**Ovis aries JEQ12_015832, Zyxin**

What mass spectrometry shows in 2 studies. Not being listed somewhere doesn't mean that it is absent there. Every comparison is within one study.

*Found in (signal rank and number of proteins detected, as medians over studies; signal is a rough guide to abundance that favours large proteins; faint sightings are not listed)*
  liver | no. 3000 of 4800 (1 study)

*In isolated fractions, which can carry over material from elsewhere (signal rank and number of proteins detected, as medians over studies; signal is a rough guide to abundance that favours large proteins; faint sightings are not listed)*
  amniotic epithelial cells, microvesicle-depleted culture medium | no. 480 of 2100 (1 study)
  amniotic epithelial cells, culture medium | no. 540 of 2400 (1 study)